**Escherichia coli Biopolymer transport protein ExbB (exbB) [P0ABU7]**

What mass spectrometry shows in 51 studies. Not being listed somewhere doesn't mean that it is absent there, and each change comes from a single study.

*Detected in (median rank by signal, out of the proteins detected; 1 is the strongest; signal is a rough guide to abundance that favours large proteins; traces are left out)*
- cultured cells (Escherichia coli with Escherichia virus T7); no. 840 of 2700 (1 study)
- cultured cells (Escherichia coli with Escherichia phage hildybeyeler); no. 820 of 2400 (1 study)
- cultured cells; no. 740 of 1900 (38 studies, middle half 560 to 910)
- biofilm; no. 1400 of 2100 (2 studies, 1100 to 1600)
- SNU-C5 cells (Homo sapiens with Escherichia coli); no. 6300 of 9100 (1 study)

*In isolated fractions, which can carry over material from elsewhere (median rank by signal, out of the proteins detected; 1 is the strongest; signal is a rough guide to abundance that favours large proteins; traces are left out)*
- cultured cells, 50S ribosomal particles; no. 150 of 860 (1 study)
- cultured cells, 40S particles; no. 180 of 1000 (1 study)
- cultured cells, 30S ribosomal particles; no. 240 of 1000 (1 study)
- cultured cells, protein aggregates; no. 370 of 2400 (1 study)
- cultured cells, membrane vesicles, gradient fraction 4; no. 420 of 2000 (1 study)
- cultured cells, membrane vesicles, gradient fraction 5; no. 430 of 2000 (1 study)
- cultured cells, membrane vesicles, gradient fraction 6; no. 440 of 2000 (1 study)
- cultured cells, membrane vesicles, gradient fraction 3; no. 420 of 1600 (1 study)
- cultured cells, membrane vesicles, gradient fraction 7; no. 470 of 2000 (1 study)
- cultured cells, membranes; no. 440 of 1600 (2 studies, 360 to 520)
- cultured cells, membrane vesicles; no. 450 of 1500 (1 study)
- cultured cells, membrane vesicles, gradient fraction 11; no. 530 of 1900 (1 study)
- cultured cells, membrane vesicles, gradient fraction 8; no. 540 of 2000 (1 study)
- cultured cells, insoluble fraction; no. 530 of 1900 (1 study)

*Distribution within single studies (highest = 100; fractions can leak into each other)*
- fractions of cultured cells: membrane vesicles, gradient fraction 4 100, membrane vesicles, gradient fraction 5 89, membrane vesicles, gradient fraction 3 84, membrane vesicles, gradient fraction 6 79, down to membrane vesicles 55
- fractions of cultured cells: Tris/SDS-soluble fraction 100, Tris/Triton X-100-soluble fraction 58

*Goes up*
- periplasmic hGH production (DsbA signal peptide) vs empty vector, in Escherichia coli W3110 Δrha cells carrying a rhamnose-inducible expression vector, grown in LB: quantified only in DsbA-hGH (n=3)
- periplasmic hGH production (Hbp signal peptide) vs empty vector, in Escherichia coli W3110 Δrha cells carrying a rhamnose-inducible expression vector, grown in LB: quantified only in Hbp-hGH (n=3)
- periplasmic hGH production (PhoA signal peptide) vs empty vector, in Escherichia coli W3110 Δrha cells carrying a rhamnose-inducible expression vector, grown in LB: quantified only in PhoA-hGH (n=3)
- fur deletion vs wild type, anaerobic growth, in uropathogenic Escherichia coli CFT073 cells grown in MOPS glucose minimal medium: 18x (n=3)
- fur ryhB double deletion vs wild type, anaerobic growth, in uropathogenic Escherichia coli CFT073 cells grown in MOPS glucose minimal medium: 5.4x (n=3)
- fur ryhB double deletion vs wild type, aerobic growth, in uropathogenic Escherichia coli CFT073 cells grown in MOPS glucose minimal medium: 3.6x (n=3)
- aerobic vs anaerobic growth, wild type, in uropathogenic Escherichia coli CFT073 cells grown in MOPS glucose minimal medium: 4.2x (n=3); this study has 5 more such comparisons
- 45 min outgrowth vs stationary phase (0 min), in Escherichia coli K-12 cells growing in LB: 3.6x (n=2)
- 90 min outgrowth vs stationary phase (0 min), in Escherichia coli K-12 cells growing in LB: 6.5x (n=2)
- sdsR deletion vs wild type, in Escherichia coli K-12 MG1655 cells grown in Gutnick minimal medium and nitrogen-starved for 24 h: 2.7x (n=3)
- 2,2'-dipyridyl (iron chelation) vs no chelator, in tusA deletion, in Escherichia coli BW25113 cells grown anaerobically in LB with nitrate: quantified only in ΔtusA + dipyridyl (n=3)
- K4M-derived strains (cnFDH) vs K4e parent (psFDH), during mevalonate production, in formatotrophic engineered Escherichia coli strains carrying a mevalonate pathway plasmid, grown on formate and glucose: 3.8x (n=4)
- K4M* strain vs K4e parental strain, during mevalonate production, in engineered formatotrophic Escherichia coli K4 strains carrying the mevalonate pathway plasmid: 3.9x (n=4)
- evolved K4Me1 vs K4e parental strain, during mevalonate production, in engineered formatotrophic Escherichia coli K4 strains carrying the mevalonate pathway plasmid: 5.6x (n=4)
- evolved K4Me2 vs K4e parental strain, during mevalonate production, in engineered formatotrophic Escherichia coli K4 strains carrying the mevalonate pathway plasmid: 2.2x (n=4)
- tolC ybjP double deletion vs wild type, stationary phase, in Escherichia coli BW25113 cells grown in Mueller Hinton broth, stationary phase: 1.7x (n=3)
- Resc4 expression vs natural metC expression, in soluble fraction of E. coli delta metC cells grown in minimal medium to stationary phase: 2.1x (n=3)
- EPEC-1 infection (2 h) vs uninfected, in human SNU-C5 colorectal cancer cells: 14x (n=2)
- EPEC-1 TirAA infection (2 h) vs uninfected, in human SNU-C5 colorectal cancer cells: 18x (n=2)

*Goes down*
- ssrA deletion vs wild type, mid-log in LB, in Escherichia coli BW25113 cultures: 1.6x (n=3)
- ssrA deletion vs wild type, both with pMW118 vector, in Escherichia coli BW25113 cultures carrying the pMW118 vector: 1.8x (n=3)
- carbon starvation (4 h in M9 salts without carbon) vs exponential growth in LB, in Escherichia coli K-12 cultures grown in LB: 1.9x (n=2)
- 20S particles vs 30S particles, both in rneΔMTS strain, in 20S particles from sucrose gradients of Escherichia coli K-12 cells vs 30S ribosomal particles from sucrose gradients of Escherichia coli K-12 cells: 2.3x (n=3)
- corramycin (0.125x MIC) vs DMSO, in Escherichia coli ATCC 25922 cells grown in LB to early stationary phase: 1.7x (n=4)
- strain LY177 vs strain BW25113, both in glucose, in Escherichia coli cells grown in M9 minimal medium: 2x (n=3)
- 0.5 mM IPTG vs no IPTG, phaB plasmid, in engineered E. coli strain MX203 cultures: quantified only in phaB uninduced (n=3)

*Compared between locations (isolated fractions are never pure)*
- Tris/Triton X-100-soluble fraction vs Tris-soluble fraction, in Escherichia coli K-12 MG1655 cells grown in LB to early stationary phase: quantified only in Triton-soluble (n=3)
- Tris/SDS-soluble fraction vs Tris-soluble fraction, in Escherichia coli K-12 MG1655 cells grown in LB to early stationary phase: quantified only in SDS-soluble (n=3)